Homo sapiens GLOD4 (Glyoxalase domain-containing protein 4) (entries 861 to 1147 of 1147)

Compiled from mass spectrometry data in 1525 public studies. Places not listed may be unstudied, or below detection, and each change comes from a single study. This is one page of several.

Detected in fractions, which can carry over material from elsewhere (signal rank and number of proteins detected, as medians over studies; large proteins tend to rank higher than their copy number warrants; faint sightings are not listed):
* LoVo cells, culture medium | rank 200 of 2100 (1 study)
* lung cancer cell lines, culture medium | rank 280 of 4100 (1 study)
* C-33 A cells, cytoplasm | rank 210 of 2300 (1 study)
* HEK293 cells, culture medium | rank 240 of 2500 (1 study)
* leukocyte- and platelet-rich fibrin, culture medium | rank 150 of 900 (1 study)
* PANC-1 cells, culture medium | rank 270 of 2800 (1 study)
* MIA PaCa-2 cells, culture medium | rank 260 of 2600 (2 studies, 140 to 390)
* bronchoalveolar lavage fluid, depleted of abundant proteins | rank 180 of 1200 (2 studies, 120 to 250)
* RKO cells, culture medium | rank 240 of 2200 (1 study)
* HCC4018 cells, culture medium | rank 200 of 1500 (1 study)
* colorectal cancer cell lines, culture medium | rank 340 of 4100 (1 study)
* pancreatic cancer cell lines, culture medium | rank 350 of 4100 (1 study)
* H3255 cells, culture medium | rank 160 of 840 (1 study)
* blood, depleted of abundant proteins | rank 150 of 710 (1 study)
* MDA-MB-231 cells, culture medium | rank 300 of 2700 (3 studies, 290 to 380)
* spinal cord, synaptoneurosomes | rank 430 of 5500 (1 study)
* fetal cortex cerebroids, cellular CHAPS-soluble fraction | rank 310 of 2700 (1 study)
* neuroblastoma tumoroids, culture medium | rank 210 of 1200 (1 study)
* pancreatic ductal adenocarcinoma cells, secretome | rank 340 of 3100 (1 study)
* MIA PaCa-2 cells, soluble fraction | rank 280 of 2000 (1 study)
* HPDE cells, culture medium | rank 280 of 2000 (1 study)
* myotubes, culture medium | rank 320 of 2500 (1 study)
* angular gyrus, sarkosyl-insoluble fraction | rank 400 of 4000 (1 study)
* HCT116 cells, culture medium | rank 310 of 2400 (2 studies, 300 to 330)
* amniotic epithelial cells, culture medium | rank 200 of 890 (1 study)
* HCC4006 cells, culture medium | rank 190 of 850 (1 study)
* HEK293 cells, cytosol | rank 390 of 3500 (1 study)
* activated naive B cells, cytoplasm | rank 160 of 560 (1 study)
* U937 cells, culture medium | rank 320 of 2100 (1 study)
* glioblastoma cells, culture medium | rank 330 of 2300 (2 studies, 190 to 480)
* HEK293F cells, cytoplasm | rank 540 of 5700 (1 study)
* neutrophils, cytosol | rank 280 of 1500 (1 study)
* COLO 205 cells, culture medium | rank 340 of 2200 (1 study)
* apoptotic bodies, extracellular vesicles | rank 350 of 2200 (1 study)
* NCI-H2081 cells, culture medium | rank 280 of 1400 (1 study)
* iPSC-derived astrocytes, culture medium | rank 420 of 3100 (1 study)
* 3D bone model, culture medium | rank 360 of 2300 (1 study)
* AsPC-1 cells, culture medium | rank 280 of 1300 (1 study)
* brain microvascular endothelial cells, culture medium | rank 320 of 1700 (1 study)
* cancer-associated fibroblasts, culture medium | rank 490 of 4100 (1 study)
* circulating angiogenic cells, culture medium | rank 260 of 1100 (1 study)
* cerebral cortex, synaptoneurosomes | rank 580 of 5400 (1 study)
* MDA-MB-231 cells, extracellular vesicles | rank 360 of 2100 (1 study)
* WI-26 fibroblasts, culture medium | rank 360 of 2000 (1 study)
* frontal cortex, aggregate-depleted supernatant | rank 320 of 1500 (1 study)
* MEG-01 cells, secretome | rank 390 of 2300 (1 study)
* amniotic fluid, extracellular vesicles | rank 470 of 3400 (1 study)
* K562 cells, NP-40-soluble fraction | rank 590 of 5400 (1 study)
* H1975 cells, culture medium | rank 240 of 920 (2 studies, 180 to 310)
* HepG2 cells, culture medium | rank 280 of 1100 (1 study)
* brain, total lysate | rank 280 of 1100 (1 study)
* KM12L4a cells, culture medium | rank 440 of 2700 (1 study)
* amniotic mesenchymal stem cells, culture medium | rank 270 of 970 (1 study)
* HCC4011 cells, culture medium | rank 250 of 850 (1 study)
* H1703 cells, culture medium | rank 290 of 1100 (1 study)
* A549 cells, culture medium | rank 470 of 2900 (2 studies, 420 to 520)
* DiFi cells, supermeres | rank 290 of 1100 (2 studies, 150 to 430)
* THP-1 macrophages, culture medium | rank 310 of 1200 (1 study)
* retina, RIPA buffer extract | rank 600 of 4600 (1 study)
* HEK293F cells, cytosol | rank 480 of 2900 (1 study)
* MCF10A cells, extracellular vesicles | rank 410 of 2100 (1 study)
* nasal epithelial cells, mucus | rank 580 of 4000 (1 study)
* HCT116 cells, cytoplasm | rank 530 of 3200 (1 study)
* IMR-90 cells, soluble fraction | rank 780 of 7100 (1 study)
* Caco-2 cells, culture medium | rank 430 of 2100 (2 studies, 420 to 430)
* HEK293 cells, soluble fraction | rank 620 of 4300 (1 study)
* induced pluripotent stem cells, culture medium | rank 380 of 1600 (1 study)
* aorta, whole extract | rank 430 of 2000 (1 study)
* MDA-MB-231 cells, cytosol | rank 630 of 4200 (1 study)
* white matter, extracellular vesicles | rank 580 of 3500 (1 study)
* urine, extracellular vesicles | rank 410 of 1700 (1 study)
* Jurkat cells, extracellular vesicles | rank 680 of 4600 (1 study)
* HUVEC, culture medium | rank 560 of 3100 (1 study)
* kidney organoids, cellular fraction | rank 650 of 4100 (1 study)
* engineered vascular tissue, soluble extract | rank 910 of 8100 (1 study)
* keratinocytes, culture medium | rank 410 of 1600 (1 study)
* iPSC-derived motor neurons, synaptosomes | rank 590 of 3300 (1 study)
* MDA-MB-468 cells, culture medium | rank 510 of 2400 (1 study)
* bronchial epithelial cells, mucus | rank 650 of 4000 (1 study)
* Brodmann area 39 cortex, sarkosyl-insoluble fraction | rank 360 of 1200 (1 study)
* HNSCC cell lines, culture medium | rank 570 of 3000 (1 study)
* BxPC-3 cells, culture medium | rank 540 of 2600 (1 study)
* Man-13 embryonic stem cells, culture medium | rank 520 of 2300 (1 study)
* naive pluripotent stem cells, chromatin | rank 820 of 5600 (1 study)
* hippocampus, lysis buffer extract | rank 720 of 4300 (1 study)
* breast cancer cell lines, culture medium | rank 420 of 1500 (1 study)
* adipocytes, culture medium | rank 440 of 1600 (1 study)
* stomach, ultrafiltrate below 10 kDa | rank 460 of 1700 (1 study)
* bone marrow mesenchymal stromal cells, culture medium | rank 500 of 1900 (1 study)
* SW480 cells, extracellular vesicles | rank 520 of 2000 (1 study)
* colorectal cancer organoids, culture medium | rank 720 of 3700 (1 study)
* HEK293T cells, microsomes | rank 950 of 6400 (1 study)
* HT-29 cells, culture medium | rank 560 of 2200 (1 study)
* lung, soluble fraction | rank 580 of 2300 (1 study)
* mesenchymal stromal cells, extracellular vesicles | rank 570 of 2200 (1 study)
* HEK293T cells, extracellular vesicles | rank 800 of 4200 (1 study)
* foreskin fibroblasts, cytoplasm | rank 980 of 5900 (1 study)
* SUIT-2 cells, culture medium | rank 560 of 1900 (1 study)
* pancreatic stellate cells, culture medium | rank 610 of 2100 (1 study)
* dental pulp stem cells, culture medium | rank 640 of 2300 (1 study)
* PC-3 cells, extracellular vesicles | rank 810 of 3600 (1 study)
* iPSC-derived astrocytes, extracellular vesicles | rank 820 of 3600 (1 study)
* angular gyrus, Sarkosyl-soluble fraction | rank 870 of 4000 (1 study)
* HBEC34-KT cells, culture medium | rank 990 of 5000 (1 study)
* liver, RIPA-soluble fraction | rank 670 of 2200 (1 study)
* iPSC-derived astrocytes, extracellular vesicles (Homo sapiens with JC polyomavirus) | rank 920 of 3600 (1 study)
* kidney organoids, extracellular matrix | rank 980 of 3500 (1 study)
* neuroblastoma xenograft, plasma membrane | rank 1200 of 4400 (1 study)
* BLaER1 cells, chromatin | rank 1200 of 4800 (1 study)
* Huh7 cells, cytoplasm | rank 1300 of 5700 (1 study)
* NGP cells, plasma membrane | rank 1400 of 5500 (1 study)
* A549 cells, late endosomes (Homo sapiens with Influenza A virus) | rank 1600 of 7200 (1 study)
* engineered vascular tissue, ECM-enriched extract (guanidine) | rank 1700 of 7800 (1 study)
* metastatic melanoma tissue, extracellular vesicles | rank 1500 of 6000 (1 study)
* LAPC-4 cells, extracellular vesicles | rank 1500 of 5600 (1 study)

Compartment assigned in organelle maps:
* cytosol (UniProt gives mitochondrion) | U2OS cells, Flp-In 293 cells, SGBS adipocytes, SGBS preadipocytes, THP-1 cells, iPSC-CMs, CFBE41o- cells, A549 cells

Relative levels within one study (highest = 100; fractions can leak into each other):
* haematopoietic and lymphoid cancer cell lines 100, large intestine cancer cell lines 65, stomach cancer cell lines 58, breast cancer cell lines 51, down to ovary cancer cell lines 27
* cortical neurons 100, neural progenitor cells 75, induced pluripotent stem cells 38
* hepatocytes 100, Kupffer cells 40, liver sinusoidal endothelial cells 29, hepatic stellate cells 12
* embryoid bodies 100, embryonic stem cells 65, foreskin fibroblasts 53
* ACHN cells 100, A-498 cells 92, ECRF24 cells 76, Caki-2 cells 70, down to Caki-1 cells 39
* epidermis 100, subcutis 62, stratum corneum 42, dermis 32
* SET-2 cells 100, EOL-1 cells 90, OCI-AML3 cells 82, OCI-AML2 cells 73, down to HL-60 cells 24
* SK-MEL-1 cells 100, SK-MEL-3 cells 59, SH-4 cells 57, A375 cells 54, down to RPMI-7951 cells 27
* COG-LL-355h cells 100, COG-LL-394h cells 85, MOLT-14 cells 82, P12-ICHIKAWA cells 81, down to NALL-1 cells 40
* COR-L24 cells 100, TT cells 75, KYSE-270 cells 22, SU.86.86 cells 20
* MKN cells 100, NUGC cells 52, HFE cells 38
* Jurkat cells 100, HEK293T cells 65, CAL-33 cells 60, SK-N-AS cells 36
* vertebra 100, skull 83, pelvis 39
* Hep3B cells 100, HepG2 cells 100, PH5CH hepatocytes 83, HuH-1 cells 82, down to SNU-182 cells 42
* Jurkat cells 100, NCI-H1975 cells 86, MCF7 cells 84, BLM cells 67, down to A431 cells 37
* PANC-1 cells 100, AsPC-1 cells 96, HPAC cells 93, SW1990 cells 66, down to Panc 10.05 cells 48
* PH5CM-LTb1 cells 100, PH5CH-LTm cells 90, Hep3B cells 81, HepG2 cells 81, down to SNU-182 cells 34
* NCI-H23 cells culture medium 100, NCI-H1975 cells culture medium 70, NCI-H1437 cells culture medium 45
* KURAMOCHI cells 100, A2780 cells 72, IGROV1 cells 72, CaOV3 cells 63, down to NIH:OVCAR-3 cells 35
* red blood cells 100, reticulocytes 68, bone marrow reticulocytes 41
* fractions of neural stem cells: cytosol 100, whole 88, nucleus 18
* fractions of HEK293T cells: whole 100, microsomes 79, REEP5-positive ER membrane vesicles 50
* fractions of aorta: whole extract 100, anion exchange late peak 20, heparin cation exchange peak 15
* fractions of MDA-MB-231 cells: large extracellular vesicles 100, motile vesicles 64, blebbisomes 60, small extracellular vesicles 23

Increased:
* PeS-9 (4 µM, 48 h) vs DMSO vehicle — human 22Rv1 prostate cancer cells — 1.6× (n=3)
* 24 h after induction vs uninduced, both DMSO vehicle — chromatin fraction of human BLaER1 cells — 1.9× (n=3)
* 7 days storage vs immediate processing, citrate tube — large extracellular vesicles isolated from blood plasma of healthy adults — 5.3× (n=3)
* SARS-CoV-2 infection (24 h) vs mock — human Calu-3 cells — 1.9× (n=3)
* hESC-macrophage engraftment vs no macrophages, day 3 — engineered cardiac microtissues from human embryonic stem cell-derived cardiomyocytes and fibroblasts — 1.5× (n=7)
* TWS119 (7 µmol/L) vs DMSO — chronically stimulated human primary CD8+ T cells expanded in culture — 1.7× (n=3)
* day 25 vs day 0 of differentiation — human cerebral organoids derived from stem cells — 1.5× (n=4)
* day 43 vs day 0 of differentiation — human cerebral organoids derived from stem cells — 1.6× (n=4)
* day 70 vs day 0 of differentiation — human cerebral organoids derived from stem cells — 2× (n=4)
* day 120 vs day 0 of differentiation — human cerebral organoids derived from stem cells — 2.1× (n=4)
* subarachnoid hemorrhage vs control — cerebrospinal fluid from human patients — 1.5× (n=4)
* cortical organoids (IDMA medium) vs undifferentiated iPSCs — 10-week cortical organoids differentiated from human induced pluripotent stem cells vs human induced pluripotent stem cells (UCLiOO017-A-1 line) — 2.9× (n=3)
* Plasmax vs DMEM culture medium — human CRL-1620 brain cancer cells — 1.5× (n=3)
* Plasmax vs EMEM culture medium — human CRL-1620 brain cancer cells — 1.5× (n=3)
* embryoid bodies vs iPSCs — embryoid bodies differentiated from human hi12 iPSCs vs human hi12 induced pluripotent stem cells — 1.3× (n=3)
* embryoid body differentiation vs undifferentiated stem cells — embryoid bodies differentiated from human H9 embryonic stem cells vs human H9 embryonic stem cells — 1.5× (n=3)
* ADAM12S overexpression vs ZsGreen control — human H1688 small cell lung cancer cells stably expressing ZsGreen — 1.6× (n=3)
* TSPAN2 overexpression vs CD63 overexpression — extracellular vesicles from human HEK-293T cells — 2.2× (n=3)
* 10 µM tebufenpyrad vs DMSO solvent control, 8 h — culture medium of differentiated human HepaRG cells — 3.1× (n=3)
* HNF4A DNA-binding domain deletion vs wild type, at day 16 — immature hepatocytes (day 16 of differentiation) derived from human embryonic stem cells — 1.6× (n=4)
* day 7 vs day 0 of differentiation — human imBMEP-A immortalized bone marrow erythroid progenitor cells — 1.9× (n=8)
* day 6 vs day 0 of neuronal differentiation — H9 human embryonic stem cells differentiating into induced neurons by NGN2 induction — 1.5× (n=2)
* day 8 vs day 0 of neuronal differentiation — H9 human embryonic stem cells differentiating into induced neurons by NGN2 induction — 1.7× (n=2)
* day 10 vs day 0 of neuronal differentiation — H9 human embryonic stem cells differentiating into induced neurons by NGN2 induction — 1.8× (n=2)
* day 12 vs day 0 of neuronal differentiation — H9 human embryonic stem cells differentiating into induced neurons by NGN2 induction — 1.7× (n=2)
* 9 days of differentiation vs undifferentiated iPSCs — human iPSC-derived NGN2-induced glial-free excitatory neurons (igNeurons) differentiated from iPSCs — 1.8× (n=3)
* day 40 neurons vs undifferentiated iPSCs — human iPSC-derived NGN2-induced glial-free excitatory neurons (igNeurons) differentiated from iPSCs — 1.9× (n=3)
* day 7 of neuronal induction vs undifferentiated iPSCs — human iPSC-derived cells carrying doxycycline-inducible NGN2, cultured feeder-free — 1.7× (n=3)
* day 14 of neuronal induction vs undifferentiated iPSCs — human iPSC-derived cells carrying doxycycline-inducible NGN2, cultured feeder-free — 1.6× (n=3)
* day 17 of differentiation vs day 0 — human induced pluripotent stem cells differentiated into keratinocytes in culture — 1.6× (n=5)
* day 10 of neuronal differentiation vs undifferentiated iPSCs — human KOLF2.1J iPSCs differentiated into neurons in culture — 2× (n=5)
* day 14 of neuronal differentiation vs undifferentiated iPSCs — human KOLF2.1J iPSCs differentiated into neurons in culture — 2.6× (n=5)
* day 21 of neuronal differentiation vs undifferentiated iPSCs — human KOLF2.1J iPSCs differentiated into neurons in culture — 2.2× (n=5)
* day 28 of neuronal differentiation vs undifferentiated iPSCs — human KOLF2.1J iPSCs differentiated into neurons in culture — 2.3× (n=5)
* apical-out suspension culture vs Matrigel culture, both in differentiation medium for 6 days — human jejunal enteroids derived from adult stem cells — 2× (n=4)
* ATP6V1E1 knockdown vs non-targeting control — lysosomes isolated by Lyso-IP from human K562 CRISPRi cells (total lysosomal extract) — 1.7× (n=3)
* day 15 of differentiation vs day 0, wild type — human LUHMES cells differentiated towards neurons in culture — 1.6× (n=3)
* palbociclib (7 days) vs DMSO — serum-free culture medium of human MDA-MB-231 breast cancer cells — 1.4× (n=3)
* LPS (100 ng/ml, 4 h) vs unstimulated — CD14+ monocytes purified from human peripheral blood and cultured 4 h in RPMI with 5% FCS — 1.6× (n=5)
* M2c (M-CSF, then IL-10) vs M1 (GM-CSF, then LPS and IFN-γ) — primary human monocyte-derived macrophages differentiated in vitro from blood CD14+ monocytes — 2× (n=4)
* neural progenitor cells vs pluripotent stem cells — neural progenitor cells differentiated from human induced pluripotent stem cells vs human induced pluripotent stem cells — 1.9× (n=6)
* 3D neurosphere culture vs 2D monolayer culture — iPSC-derived neural stem cells from human donors — 1.3× (n=5)
* day 21 neural stem cells vs day 0 iPSCs — 3D neural stem cell spheroids derived from human SBAD2 iPSCs by neural induction vs human SBAD2 induced pluripotent stem cells — 2.6× (n=5)
* 5 uM brequinar (7 days) vs DMSO — human PaTu-8902 pancreatic cancer cells — 1.4× (n=3)
* STAU1 knockdown vs control — human RD embryonal rhabdomyosarcoma cells — 1.8× (n=3)
* day 18 vs day 0 of neuronal induction, 2D culture — human ReNcell neural stem cells differentiated into neurons — 1.6× (n=2)
* primary ciliary dyskinesia vs cystic fibrosis before therapy — sputum of adults and adolescents — 1.7× (n=29)
* 4 days vs 0 min of differentiation — human pluripotent stem cells differentiating into cerebral organoids — 1.4× (n=4)
* 8 days vs 0 min of differentiation — human pluripotent stem cells differentiating into cerebral organoids — 1.7× (n=4)
* MZ1-resistant vs parental — human SUM159 breast cancer cells — 1.7× (n=4)
* SW620 vs SW480 cells — human SW620 colorectal adenocarcinoma cells vs human SW480 colorectal adenocarcinoma cells — 1.4× (n=3)
* early-onset Alzheimer's disease vs age-matched cognitively unimpaired younger controls — post-mortem middle temporal lobe grey matter from human donors — 2.8× (n=11)
* reconditioning with whole blood vs decellularized — tissue-engineered human veins — 3.1× (n=15)

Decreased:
* term vs second trimester gestation — extracellular vesicles isolated from human amniotic fluid — 2.3× (n=6)
* Crohn's disease affected area vs control — ascending colon biopsies from pediatric patients — 2.1× (n=32)
* ulcerative colitis affected area vs control — ascending colon biopsies from pediatric patients — 2.2× (n=30)
* Crohn's disease affected area vs non-affected area — ascending colon biopsies from pediatric patients — 1.9× (n=32)
* EBV infection (2 days) vs uninfected — primary B cells isolated from human peripheral blood and cultured — 1.6× (n=3)
* EBV infection (4 days) vs uninfected — primary B cells isolated from human peripheral blood and cultured — 2.7× (n=3)
* EBV infection (7 days) vs uninfected — primary B cells isolated from human peripheral blood and cultured — 2.9× (n=3)
* EBV infection (14 days) vs uninfected — primary B cells isolated from human peripheral blood and cultured — 2.9× (n=3)
* EBV infection (28 days) vs uninfected — primary B cells isolated from human peripheral blood and cultured — 2.9× (n=3)
* TNT10 nanotube surface vs untreated titanium scaffold — human bone marrow mesenchymal stem cells (hBMSCs) cultured on porous Ti-6Al-4V scaffolds for 24 h — 2.4× (n=3)
* bone marrow (immature) reticulocytes vs circulating reticulocytes — human bone marrow reticulocytes vs human circulating reticulocytes isolated from peripheral blood — 1.7× (n=4)
* 96 h after BCR stimulation vs before stimulation — primary chronic lymphocytic leukemia B cells from peripheral blood of patients, cultured ex vivo — 1.9× (n=6)
* colorectal cancer vs adenoma — colorectal carcinoma tissue vs colorectal adenoma tissue — 1.5× (n=30)
* toxic epidermal necrolysis vs healthy skin — pan-cytokeratin-positive keratinocytes laser-microdissected from FFPE skin biopsies of people — 2.5× (n=5)
* cPDS vs untreated — human HEK293T cells — 1.6× (n=5)
* NDUFB10 knockout vs wild type — human HEK293T cells — 1.6× (n=3)
* MG132 (from 2 h after infection) vs no MG132, in vaccinia virus infection at 12 h — human HFFF-TERT fibroblasts — 1.6× (n=3)
* 50 µM mitragynine (24 h) vs DMSO vehicle — human HT-29 colorectal adenocarcinoma cells — 2.3× (n=5)
* aneurysm tissue without thrombus vs control aorta — infrarenal abdominal aorta tissue from human adults — 1.5× (n=5)
* lesional vs non-lesional skin of psoriasis patients — laser-microdissected inner epidermis (excluding stratum corneum) of human skin biopsies — 1.7× (n=8)
* lesional psoriasis skin vs healthy control skin — laser-microdissected inner epidermis (excluding stratum corneum) of human skin biopsies — 2× (n=8)
* passage 0 vs day 17 of differentiation — human induced pluripotent stem cells differentiated into keratinocytes in culture — 1.7× (n=5)
* day 5 vs day 0 of doxycycline-induced NGN3 differentiation — human NGN3-inducible iPSC-derived neurons (NGN3m line) differentiated in culture — 1.7× (n=3)
* day 5 vs day 3 of doxycycline-induced NGN3 differentiation — human NGN3-inducible iPSC-derived neurons (NGN3m line) differentiated in culture — 1.7× (n=3)
* HSV-1 (MOI 1, 5 days) vs mock infection — human iPSC-derived (KOLF2.1J) neurons differentiated for 21 days — 2× (n=3)
* day 4 of differentiation vs day 0 iPSCs — human Ff-I01 iPSCs differentiated into hepatocyte-like cells in 2D culture — 1.3× (n=2)
* day 7 of differentiation vs day 0 iPSCs — human Ff-I01 iPSCs differentiated into hepatocyte-like cells in 2D culture — 2.4× (n=3)
* day 9 of differentiation vs day 0 iPSCs — human Ff-I01 iPSCs differentiated into hepatocyte-like cells in 2D culture — 2.2× (n=3)
* day 11 of differentiation vs day 0 iPSCs — human Ff-I01 iPSCs differentiated into hepatocyte-like cells in 2D culture — 2.2× (n=3); this study has 3 more such comparisons
* imatinib-resistant ImR vs parental K562, both drug-free — human K562 chronic myeloid leukemia cells and their imatinib-resistant derivative ImR — 1.6× (n=4)
* chromophobe renal cell carcinoma tumour vs adjacent healthy kidney tissue — adjacent non-tumour kidney tissue from patients with chromophobe renal cell carcinoma — 1.6× (n=10)
* T-cell-mediated rejection vs stable graft function control — formalin-fixed paraffin-embedded kidney transplant biopsies from patients — quantified only in stable control (n=5, technical repeats)
* differentiation day 3 (72 h) vs proliferating myoblasts (day -1) — immortalized human KM155C25 skeletal muscle satellite cells — 1.4× (n=3)
* differentiation day 4 (96 h) vs proliferating myoblasts (day -1) — immortalized human KM155C25 skeletal muscle satellite cells — 1.5× (n=3)
* hepatocellular carcinoma tumor vs adjacent non-tumor tissue — liver tissue from patients with hepatocellular carcinoma — 2.1× (n=124)
* hepatocellular carcinoma tumor vs matched adjacent non-tumor tissue — liver tissue of hepatocellular carcinoma patients — 1.6× (n=8)
* hepatocellular carcinoma tumor vs adjacent non-tumorous liver — immune cell-depleted cell pellets (tumor, hepatocyte and stromal cells) from liver tissue of patients with hepatocellular carcinoma — 1.7× (n=29)
* fixed for 24 h (0.3) vs fresh — single human MDA cells — 1.5× (n=19)
* M1 polarization (LPS + IFN-gamma) vs M2 polarization (IL-4 + IL-13) — in vitro polarized macrophages derived from blood monocytes of healthy donors — 1.6× (n=3)
* HPV8 E7 expression vs empty vector — human N/TERT keratinocytes grown on fibronectin-coated dishes for 96 h — 1.8× (n=6)
* pancreatic ductal adenocarcinoma vs normal — formalin-fixed paraffin-embedded pancreas tissue from people — 1.8× (n=9)
* prostate cancer (all five grades pooled) vs benign prostatic hyperplasia — prostate tissue from men after radical prostatectomy — 1.9× (n=5)
* 48 h after enzymatic dissociation vs undissociated monolayer — human induced pluripotent stem cell-derived retinal pigment epithelium monolayers — 1.3× (n=3)
* 7 days after wounding vs 1 day after wounding — full-thickness skin biopsies from leg wounds of healthy older adults — 1.3× (n=14)
* 20 nm ammonium gold nanoparticles (15 µg/mL, 24 h) vs untreated — undifferentiated human THP-1 monocytic cells — 1.5× (n=3)
* squamous cell carcinoma vs basal cell carcinoma — tumour interstitial fluid from human skin tumour biopsies — 2.2× (n=7)
* TNF plus Smac mimetic plus IDN-6556 (3 h) vs untreated — culture supernatant of human U937 cells — 1.7× (n=4)
* TNF plus Smac mimetic plus IDN-6556 (7 h) vs untreated — culture supernatant of human U937 cells — 1.8× (n=4)

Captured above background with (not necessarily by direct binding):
* K57A-Rlig1 pull-down vs bead control, unstressed cells — pull-downs with recombinant K57A-Rlig1 from lysates of human HEK293 Rlig1-knockout cells vs pull-downs with beads alone from lysates of human HEK293 Rlig1-knockout cells — 7.3× (n=3)
* AMP-Rlig1 pull-down vs bead control, menadione-treated cells — pull-downs with recombinant AMP-Rlig1 from lysates of human HEK293 Rlig1-knockout cells vs pull-downs with beads alone from lysates of human HEK293 Rlig1-knockout cells — 10× (n=3)
* K57A-Rlig1 pull-down vs bead control, menadione-treated cells — pull-downs with recombinant K57A-Rlig1 from lysates of human HEK293 Rlig1-knockout cells vs pull-downs with beads alone from lysates of human HEK293 Rlig1-knockout cells — 3.6× (n=3)
* anti-TOMM20 antibody vs control IgG — antibody-guided proximity-labeling pull-downs from human HEK293T cells — 4.8× (n=3)
* APEX2-HspB2 with equimolar HspB3 vs APEX2-NLS control — streptavidin pull-downs of biotinylated proteins from human HEK293T cells — 2.3× (n=2)
* NUDT5 Y74F-3xFlag pull-down vs untagged control pull-down — anti-FLAG pull-downs from human HEK293T cells — 2× (n=3, technical repeats)
* WEL028 (1 µM, 48 h) probe pull-down vs DMSO vehicle, FES S700C knock-in — WEL028 probe streptavidin pull-downs from human HL-60 cells differentiated towards macrophages with PMA (16 nM, 48 h) — quantified only in S700C WEL028 (n=3)
* 3D spheres enriched for cancer stem cells vs adherent 2D culture — primary high-grade serous ovarian cancer cells derived from patient ascites and cultured ex vivo — 2.2× (n=10)
* PARP1-GFP pull-down vs GFP alone, unirradiated — anti-GFP pull-downs from human U2OS (FRT) cells expressing GFP-tagged proteins — 2.6× (n=4)

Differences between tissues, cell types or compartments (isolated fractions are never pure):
* late vs early endosomes, infected without amphotericin B — Homo sapiens A549 cells — 1.7× higher (n=3)
* anion exchange late peak vs protein extract — guanidine-HCl extracts of thoracic aortic aneurysm tissue from patients — 4.5× lower (n=4)
* heparin cation exchange peak vs protein extract — guanidine-HCl extracts of thoracic aortic aneurysm tissue from patients — 6.1× lower (n=4)
* density fraction 4 (endo-lysosomal-enriched EVs) vs fraction 1 (plasma membrane-enriched EVs) — extracellular vesicles isolated by density gradient from postmortem brain tissue of individuals with Alzheimer's disease — 2.3× lower (n=8)
* density fraction 7 (mitochondria-enriched EVs) vs fraction 4 (endo-lysosomal-enriched EVs) — extracellular vesicles isolated by density gradient from postmortem brain tissue of individuals with Alzheimer's disease — 1.5× lower (n=8)
* density fraction 8 vs fraction 1 — extracellular vesicles isolated by density gradient from postmortem brain tissue of individuals with Alzheimer's disease — 3× lower (n=5)
* immune-enriched vs tumor-enriched cellular neighborhood — archival FFPE triple-negative breast cancer tissue, laser-microdissected cellular neighborhoods — 1.5× higher (n=4)
* nucleus vs cytosol, resting cells — Homo sapiens CD4+ T cells — 5.4× lower (n=3)
* membrane/organelle fraction vs cytosol, resting cells — Homo sapiens CD4+ T cells — 3.2× lower (n=3)
* isolated cerebral vessels vs bulk cortical tissue — cortical brain tissue of healthy adult humans — 5.8× lower (n=4)
* nucleus vs cytoplasm in mock-infected cells — Homo sapiens cultured cells — 8.6× lower (n=4)
* supermeres vs extracellular vesicle pellet, 2D culture — conditioned medium of human DiFi colorectal cancer cells — quantified only in Supermere 2D (n=3)
* supermeres vs extracellular vesicle pellet, 3D culture — conditioned medium of human DiFi colorectal cancer cells — 17× higher (n=3)
* fibroblastic foci vs IPF alveoli — laser-capture microdissected formalin-fixed lung tissue from humans — 3.3× higher (n=12)
* nuclear vs cytoplasmic fraction, mock-infected — Homo sapiens foreskin fibroblasts — 5× lower (n=3)
* HCT116 vs HCT15 cells, both with BSA vehicle — Homo sapiens — 2× higher (n=6)
* nuclear fraction vs cytoplasmic fraction — Homo sapiens HEK293F cells — 10× lower (n=4)
* hepatic stellate cells vs hepatocytes — Homo sapiens — 6.1× lower (n=3)
* HT-29 cells vs iPSCs — Homo sapiens — 1.3× lower (n=3)
* Huh-7 Lunet hepatoma cells vs HEK293 cells — Homo sapiens — 1.8× lower (n=4)
* KURAMOCHI vs OVSAHO cells — Homo sapiens — 2.4× higher (n=6)
* KURAMOCHI vs NIHOVCAR3 cells — Homo sapiens — 2.8× higher (n=6)
* KURAMOCHI vs CAOV3 cells — Homo sapiens — 1.6× higher (n=6)
* liver sinusoidal endothelial cells vs hepatocytes — Homo sapiens — 3× lower (n=3)
* low-density vs normal-density neutrophils, both from G-CSF-treated donors — Homo sapiens — 1.5× lower (n=6)
* MCF-7 vs HEK293 cells — Homo sapiens — 1.5× lower (n=3)
* MoVes vs small EVs — extracellular vesicles from human MDA-MB-231 breast cancer cells — 2.8× higher (n=3)
* monocytes vs CD8+ T cells — Homo sapiens — 2.3× lower (n=4)
* nucleus vs whole cell input — human neural stem cells — 4.3× lower (n=4)
* nucleus vs cytosol — human neural stem cells — 5.4× lower (n=4)
* PC3 vs 22RV1 cells, both vehicle controls in full medium — Homo sapiens — 2.3× lower (n=2)
* skull vs pelvis — Homo sapiens — 2× higher (n=15)
* small extracellular vesicles vs cell lysate — human SW480 colorectal cancer cells — 1.8× higher (n=3)
* large extracellular vesicles vs cell lysate — human SW480 colorectal cancer cells — 1.8× higher (n=3)
* small membrane-bound remnants vs cell lysate — human SW480 colorectal cancer cells — 2.2× lower (n=3)
* large extracellular vesicles vs cell lysate — human SW620 colorectal cancer cells — 1.6× higher (n=3)
* extruded nanovesicles vs whole cell lysate — Homo sapiens trophectoderm stem cells — 2.5× lower (n=5)